## Homo sapiens HLA-DPA1 (HLA class II histocompatibility antigen, DP alpha 1 chain)

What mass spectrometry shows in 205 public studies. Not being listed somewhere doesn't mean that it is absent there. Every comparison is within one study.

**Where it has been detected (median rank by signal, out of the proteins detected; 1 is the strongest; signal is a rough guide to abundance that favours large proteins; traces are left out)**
- monocyte-derived mature dendritic cells; rank 170 of 3900 (1 study)
- mature monocyte-derived dendritic cells (Homo sapiens with human herpesvirus 1); rank 190 of 3800 (1 study)
- monocyte-derived mature dendritic cells (Homo sapiens with Human alphaherpesvirus 1); rank 200 of 3900 (1 study)
- mature monocyte-derived dendritic cells; rank 200 of 3800 (1 study)
- mature monocyte-derived dendritic cells (Homo sapiens with human herpesvirus 2); rank 220 of 3800 (1 study)
- monocyte-derived mature dendritic cells (Homo sapiens with Human alphaherpesvirus 2); rank 250 of 3900 (1 study)
- iPSC-derived microglia; rank 360 of 6500 (3 studies, 300 to 1500)
- CD4+ CAR-T cells; rank 340 of 5100 (1 study)
- LP-1 cells; rank 450 of 8100 (1 study)
- circulating osteoprogenitor cells; rank 300 of 2900 (1 study)
- SeAx cells; rank 340 of 3500 (1 study)
- CD8+ T cell clones; rank 370 of 2800 (1 study)
- SD-1 cells; rank 600 of 5700 (1 study)
- CD8+ CAR-T cells; rank 730 of 6400 (1 study)
- monocyte-derived macrophages; rank 610 of 4300 (7 studies, 32 to 1100)
- JJN-3 cells; rank 860 of 8400 (1 study)
- monocyte-derived dendritic cells; rank 490 of 2100 (1 study)
- tonsil; rank 820 of 5000 (1 study)
- head and neck squamous cell carcinoma tumor; rank 1100 of 9200 (1 study)
- mobilized peripheral blood CD34+ cells; rank 1100 of 8300 (1 study)
- HMy2.C1R cells; rank 1100 of 7700 (1 study)
- AMO-1 cells; rank 950 of 5300 (1 study)
- chronic lymphocytic leukemia cells; rank 830 of 3800 (3 studies, 720 to 2300)
- bronchoalveolar lavage fluid; rank 800 of 3200 (2 studies, 590 to 1000)
- meninges; rank 860 of 3100 (1 study)
- mammary xenograft tumor (Homo sapiens with Mus musculus); rank 1400 of 8300 (1 study)
- bile duct; rank 1100 of 4600 (1 study)
- bone marrow; rank 1000 of 3800 (2 studies, 520 to 1600)
- macrophages; rank 1000 of 3600 (2 studies, 630 to 1400)
- Burkitt lymphoma tumor; rank 1200 of 4900 (1 study)
- LN-229 cells; rank 920 of 2900 (1 study)
- thoracic aorta; rank 1500 of 6800 (1 study)
- vertebra bone marrow; rank 1300 of 5400 (1 study)
- pelvis; rank 1400 of 5400 (1 study)
- B cells; rank 820 of 2000 (1 study)
- MUTZ-3 cells; rank 1200 of 4200 (1 study)
- MM1 cells; rank 1500 of 5900 (3 studies, 1100 to 4000)
- ileum; rank 1100 of 3500 (1 study)
- vertebra; rank 1500 of 5700 (1 study)
- urinary bladder; rank 1100 of 3100 (2 studies, 1000 to 1200)
- stratum corneum; rank 1200 of 3500 (1 study)
- ME-1 cells; rank 1600 of 5800 (1 study)
- lung alveoli; rank 860 of 1700 (1 study)
- SK-MEL-147 cells; rank 1900 of 8000 (1 study)
- epiretinal membrane; rank 720 of 1200 (1 study)
- aortic valve; rank 1400 of 3800 (1 study)
- OPM-2 cells; rank 2100 of 8100 (1 study)
- lung; rank 1300 of 3400 (7 studies, 690 to 2400)
- CD34+ bone marrow cells; rank 1500 of 4100 (1 study)
- pancreatic tumor; rank 1700 of 5100 (4 studies, 1300 to 2300)
- ovarian tumor; rank 2000 of 7300 (3 studies, 1700 to 3300)
- leukemic stem/progenitor cells; rank 2200 of 7800 (1 study)
- adrenal gland; rank 1500 of 3600 (1 study)
- skull bone marrow; rank 1700 of 4300 (1 study)
- Ramos cells; rank 1700 of 4700 (2 studies, 1600 to 1800)
- jejunal enterocytes; rank 2000 of 6200 (1 study)
- skull; rank 1700 of 4200 (2 studies, 1600 to 1800)
- sonicate fluid; rank 1400 of 2700 (1 study)
- thrombus; rank 1300 of 2300 (1 study)
- craniopharyngioma; rank 1600 of 3600 (1 study)
- synovial membrane; rank 2300 of 7000 (1 study)
- jejunal mucosa; rank 2300 of 6400 (1 study)
- oral squamous cell carcinoma; rank 1900 of 4600 (1 study)
- breast tumor; rank 1500 of 2700 (2 studies, 1100 to 1800)
- meningioma; rank 1300 of 2100 (1 study)
- pelvis bone marrow; rank 2100 of 5500 (1 study)
- intestine; rank 1300 of 2200 (1 study)
- U-87 MG cells; rank 2500 of 7400 (3 studies, 1900 to 3500)
- monocytes; rank 1600 of 2900 (2 studies, 1400 to 1700)
- MelJuSo cells; rank 2400 of 6700 (1 study)
- peripheral blood mononuclear cells; rank 2300 of 5900 (2 studies, 2200 to 2300)
- colon mucosa; rank 2100 of 4900 (1 study)
- astrocytes (Homo sapiens with Human immunodeficiency virus 1 with Severe acute respiratory syndrome coronavirus 2); rank 2300 of 5600 (1 study)
- endometrium; rank 1900 of 4000 (1 study)
- colon submucosa/wall; rank 1700 of 3000 (1 study)
- lymphoma cell lines; rank 2900 of 9100 (1 study)
- myocardium; rank 2400 of 6000 (1 study)
- lung tumor; rank 2100 of 4700 (5 studies, 1100 to 2900)
- pancreatic stroma; rank 2300 of 5300 (1 study)
- monocytes (Homo sapiens with Zika virus); rank 1700 of 2800 (1 study)
- carotid atherosclerotic plaque; rank 1700 of 3000 (2 studies, 1100 to 2300)
- breast; rank 2200 of 5000 (2 studies, 1500 to 2900)
- kidney; rank 1800 of 3100 (4 studies, 1200 to 2300)
- colon; rank 2100 of 4300 (6 studies, 1100 to 2700)
- CD8+ T cells; rank 1700 of 2900 (1 study)
- colorectal tumor; rank 2100 of 4000 (3 studies, 1700 to 3900)
- SK-MEL-28 cells; rank 3400 of 11000 (1 study)
- K029A cells; rank 2600 of 6300 (1 study)
- visceral adipose tissue; rank 1600 of 2300 (1 study)
- lymphoblastoid cells; rank 2000 of 3600 (2 studies, 1500 to 2500)
- astrocytes (Homo sapiens with Severe acute respiratory syndrome coronavirus 2); rank 2500 of 5600 (1 study)
- subcutaneous adipose tissue; rank 2300 of 4800 (2 studies, 1300 to 3400)
- skin; rank 2400 of 5000 (4 studies, 1500 to 3000)
- right atrial appendage; rank 2100 of 3900 (1 study)
- liver; rank 2400 of 4800 (12 studies, middle half 2000 to 2500)
- rectal cancer; rank 2200 of 4000 (1 study)
- peripheral blood leukemia cells; rank 2600 of 5600 (3 studies, 1700 to 2700)
- peripheral blood AML blasts; rank 2600 of 5500 (1 study)
- acute myeloid leukemia cells; rank 2400 of 4300 (1 study)
- astrocytes; rank 2600 of 4800 (2 studies, 1300 to 3800)
- femoral artery; rank 2200 of 3600 (1 study)
- melanoma; rank 3200 of 7300 (3 studies, 1300 to 3800)
- exocrine pancreas parenchyma; rank 2900 of 5900 (1 study)
- thyroid gland; rank 2400 of 4000 (1 study)
- liver metastasis; rank 3200 of 7000 (1 study)
- AML blasts; rank 2900 of 5800 (2 studies, 2400 to 3400)
- A375R cells; rank 3000 of 5600 (1 study)
- intermediate monocytes; rank 2700 of 4100 (1 study)
- iPSC-derived astrocytes (Homo sapiens with JC polyomavirus); rank 3700 of 7600 (1 study)
- A375 cells; rank 3600 of 6800 (7 studies, 1500 to 4900)
- MDA-MB-231 cells; rank 3900 of 7800 (4 studies, 3100 to 6400)
- left ventricle; rank 3500 of 6200 (3 studies, 2900 to 3800)
- ovarian carcinoma; rank 3000 of 4400 (1 study)
- high-grade glioma; rank 3000 of 4600 (1 study)
- colorectal adenoma; rank 3700 of 6300 (2 studies, 3500 to 3800)
- CD4+CCR6+ T cells; rank 3300 of 5000 (1 study)
- TEX cells; rank 3900 of 6800 (1 study)
- NALM-6 cells; rank 4500 of 8100 (1 study)
- medulloblastoma; rank 4300 of 7200 (1 study)
- SET-2 cells; rank 4000 of 5900 (1 study)
- OCI-AML5 cells; rank 4100 of 5900 (1 study)
- microglia; rank 4600 of 7200 (1 study)
- kidney tubulointerstitium; rank 4600 of 6800 (1 study)
- HEK293 cells; rank 4900 of 7700 (1 study)
- pancreatic neuroendocrine neoplasm; rank 4800 of 7000 (1 study)

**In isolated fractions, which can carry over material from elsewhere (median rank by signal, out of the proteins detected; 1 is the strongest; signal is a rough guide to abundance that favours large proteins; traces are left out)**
- EBV B lymphoblastoid cells, cell surface; rank 15 of 2700 (1 study)
- REH cells, cell surface; rank 23 of 2300 (1 study)
- BJAB cells, cell surface; rank 31 of 940 (1 study)
- ARH-77 cells, cell surface; rank 74 of 2500 (1 study)
- SUP-B15 cells, cell surface; rank 100 of 2300 (1 study)
- TOM-1 cells, cell surface; rank 150 of 2300 (1 study)
- RS4;11 cells, cell surface; rank 210 of 2600 (1 study)
- CD4+ T cells, extracellular vesicles; rank 130 of 1000 (1 study)
- B-ALL cell lines, cell surface; rank 120 of 750 (1 study)
- MM.1S cells, cell surface; rank 240 of 2900 (1 study)
- glomerulus, cellular fraction; rank 250 of 2300 (1 study)
- stromal vascular fraction, extracellular vesicles; rank 100 of 390 (1 study)
- lung, extracellular vesicles; rank 240 of 1800 (1 study)
- CD8+ T cells, extracellular vesicles; rank 150 of 580 (1 study)
- AMO-1 cells, cell surface; rank 440 of 2600 (3 studies, 220 to 670)
- ascites, extracellular vesicles; rank 380 of 1500 (1 study)
- RPMI 8226 cells, cell surface; rank 490 of 2400 (1 study)
- kidney tubulointerstitium, cellular fraction; rank 540 of 2000 (1 study)
- P493-6 cells, membranes; rank 650 of 2700 (1 study)
- L363 cells, cell surface; rank 760 of 3000 (1 study)

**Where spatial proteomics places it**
- endoplasmic reticulum; HEK293 cells

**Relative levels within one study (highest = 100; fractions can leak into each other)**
- haematopoietic and lymphoid cancer cell lines 100, skin cancer cell lines 49, ovary cancer cell lines 9, kidney cancer cell lines 8, down to autonomic ganglia cancer cell lines 2
- EBV B lymphoblastoid cells cell surface 100, REH cells cell surface 91, SUP-B15 cells cell surface 15, TOM-1 cells cell surface 8, down to BEL-1 cells cell surface 1
- SD-1 cells 100, MM1 cells 53, ME-1 cells 31, SET-2 cells 4, down to Mono-Mac-6 cells 1
- A375 cells 100, RPMI-7951 cells 48, G-361 cells 35, SK-MEL-3 cells 17, down to SH-4 cells 1
- COG-LL-355h cells 100, MHH-CALL-4 cells 64, 380 cells 64, COG-LL-356h cells 58, down to MOLT-4 cells 9
- stromal vascular fraction 100, white adipose tissue 25
- SK-MEL-147 cells 100
- fractions of MDA-MB-231 cells: motile vesicles 100, small extracellular vesicles 49, blebbisomes 19, large extracellular vesicles 16

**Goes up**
- gemcitabine (20 nM, 24 h) vs untreated, in human A375 melanoma cells: 1.7x (n=3)
- CR-1-31-B (10 nM, 36 h) vs DMSO, in human A375 melanoma cells: 4.5x (n=4)
- CR-1-31-B (10 nM, 36 h) vs DMSO, in BRAF-inhibitor-resistant human A375R melanoma cells selected with PLX4032: 2.6x (n=4)
- term vs second trimester gestation, in extracellular vesicles isolated from human amniotic fluid: quantified only in Term (n=6)
- SARS-CoV-2 infection vs mock, in primary human brain astrocytes cultured from healthy cortical tissue: 3x (n=3)
- HIV-1 and SARS-CoV-2 co-infection vs mock, in primary human brain astrocytes cultured from healthy cortical tissue: 3.5x (n=3)
- interferon gamma vs untreated, in human blood outgrowth endothelial cells grown in culture: quantified only in BOEC IFNγ (n=3)
- interferon gamma vs untreated, in cultured human brain endothelial cells: quantified only in Brain IFNγ (n=3)
- ancestral SARS-CoV-2 (3 days) vs UV-inactivated ancestral virus, in human Calu-3 lung adenocarcinoma cells: 1.5x (n=3)
- ancestral SARS-CoV-2 (3 days) vs not infected, in human Calu-3 lung adenocarcinoma cells: 1.5x (n=3)
- ancestral SARS-CoV-2 (7 days) vs UV-inactivated ancestral virus, in human Calu-3 lung adenocarcinoma cells: 2.5x (n=3)
- ancestral SARS-CoV-2 (7 days) vs not infected, in human Calu-3 lung adenocarcinoma cells: 2.4x (n=3)
- alpha variant SARS-CoV-2 (7 days) vs not infected, in human Calu-3 lung adenocarcinoma cells: 2.2x (n=3)
- interferon gamma vs untreated, in cultured human cardiac endothelial cells: quantified only in Cardiac IFNγ (n=3)
- TWS119 (7 µmol/L) vs DMSO, in chronically stimulated human primary CD8+ T cells expanded in culture: 2.7x (n=3)
- 12 h after BCR stimulation vs before stimulation, in primary chronic lymphocytic leukemia B cells from peripheral blood of patients, cultured ex vivo: 1.6x (n=6)
- 24 h after BCR stimulation vs before stimulation, in primary chronic lymphocytic leukemia B cells from peripheral blood of patients, cultured ex vivo: 1.9x (n=6)
- 48 h after BCR stimulation vs before stimulation, in primary chronic lymphocytic leukemia B cells from peripheral blood of patients, cultured ex vivo: 1.5x (n=6)
- 96 h after BCR stimulation vs before stimulation, in primary chronic lymphocytic leukemia B cells from peripheral blood of patients, cultured ex vivo: 3x (n=6)
- alternative oxidase expression vs none, in COX6B1 knockout cells, in human HEK293 cells: 3.3x (n=3, technical repeats)
- ATP5F1B knockout vs wild type, in human HEK293 cells: quantified only in ATP5F1B KO (n=3)
- chronic heat stress 39 °C for 4 days vs 37 °C, wild type, in human HEK293T cells: 2.8x (n=3)
- chronic heat stress 39 °C for 4 days vs 37 °C, Hsp90α knockout, in human HEK293T cells: 2.1x (n=3)
- chronic heat stress 39 °C for 4 days vs 37 °C, Hsp90β knockout, in human HEK293T cells: 3.1x (n=3)
- interferon gamma vs untreated, in cultured human umbilical vein endothelial cells: quantified only in HUVEC IFNγ (n=3)
- erdafitinib-resistant vs parental, in human JMSU1 bladder cancer cells: 3.6x (n=3)
- chronic BRAF-inhibitor resistant vs parental, both DMSO-treated, in human K029A melanoma cells: 15x (n=3)
- triciribine (24 h) vs DMSO (24 h), in human KASUMI-2 acute lymphoblastic leukemia cells: 2.1x (n=4)
- interferon gamma vs untreated, in cultured human kidney endothelial cells: quantified only in Kidney IFNγ (n=3)
- lymphocyte-rich hepatocellular carcinoma vs adjacent normal tissue, in formalin-fixed paraffin-embedded liver tissue from patients with hepatocellular carcinoma: 2.6x (n=13)
- autoimmune hepatitis vs metabolic dysfunction-associated steatotic liver disease, in liver tissue of adults: 1.7x (n=15)
- interferon gamma vs untreated, in cultured human liver endothelial cells: quantified only in Liver IFNγ (n=3)
- interferon gamma vs untreated, in cultured human lung endothelial cells: quantified only in Lung IFNγ (n=3)
- classical Hodgkin lymphoma cells vs small lymphocytic lymphoma cells, in laser-microdissected cells from FFPE lymph node tissue of a patient with composite lymphoma: 3x (n=4, technical repeats)
- palbociclib (7 days) vs DMSO, in serum-containing medium, in human MDA-MB-231 breast cancer cells: 3.6x (n=2)
- palbociclib (7 days) vs DMSO, serum-free medium for the last 24 h, in human MDA-MB-231 breast cancer cells: 4.3x (n=3)
- palbociclib (7 days) vs DMSO, in serum-free culture medium of human MDA-MB-231 breast cancer cells: 1.9x (n=3)
- DOT1L inhibitor vs DMSO, in human OCI-Ly8 diffuse large B cell lymphoma cells: 1.5x (n=4)
- DOT1L inhibitor plus EZH2 inhibitor vs DMSO, in human OCI-Ly8 diffuse large B cell lymphoma cells: 1.7x (n=4)
- 2 days after wounding vs 1 day after wounding, in full-thickness skin biopsies from leg wounds of healthy older adults: 1.6x (n=14)
- 7 days after wounding vs 1 day after wounding, in full-thickness skin biopsies from leg wounds of healthy older adults: 1.3x (n=14)
- ELX/TEZ/IVA treatment vs baseline before treatment, in sputum of people with cystic fibrosis: 2.6x (n=23)
- M1-like polarization (IFN-gamma + LPS) vs M0 macrophages, in PMA-differentiated human THP-1 macrophages: quantified only in M1 (n=3)

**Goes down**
- colorectal cancer tumor vs adjacent normal tissue, in colon tissue from colorectal cancer patients: 1.7x (n=45)
- 1000 nM PTN vs untreated, in human iPSC-derived microglia-like cells: 1.5x (n=4)
- CAF-induced MDSC vs immature dendritic cells, in monocyte-derived myeloid cells from healthy human blood donors: 13x (n=3)
- synovial sarcoma vs undifferentiated pleomorphic sarcoma, in formalin-fixed paraffin-embedded soft tissue sarcoma tumours from patients: 1.9x (n=8)
- periprosthetic joint infection vs non-infectious arthroplasty failure, in sonicate fluid from arthroplasty components removed at revision surgery from people: 2.6x (n=24)
- chronic vs acute stimulation at day 8, in in vitro stimulated primary human T cells: 4.3x (n=3)
- fucoidan (50 µg/ml) vs no fucoidan, both M1-like polarized, in PMA-differentiated human THP-1 macrophages: 1.8x (n=3)

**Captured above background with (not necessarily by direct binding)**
- surface biotinylation pull-down vs non-biotinylated control, in KMT2A-rearranged B-cell precursor acute lymphoblastic leukemia patient-derived xenograft cells isolated from spleens of NSG mice: quantified only in Biotinylated (n=11)

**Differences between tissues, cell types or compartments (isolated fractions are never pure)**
- adipocyte-fraction EVs vs stromal vascular fraction EVs, in Homo sapiens extracellular vesicles: 9.5x lower (n=11)
- primary adipocytes vs stromal vascular fraction, in Homo sapiens: 11x lower (n=7)
- membrane/organelle fraction vs cytosol, resting cells, in Homo sapiens CD4+ T cells: 1.9x higher (n=3)
- MoVes vs small EVs, in extracellular vesicles from human MDA-MB-231 breast cancer cells: 2x higher (n=3)
- RS4;11 B-ALL cells vs EBV B lymphoblastoid cells, in Homo sapiens cell surface: 17x lower (n=3)
- whole adipose tissue vs stromal vascular fraction, in Homo sapiens: 3.4x lower (n=7)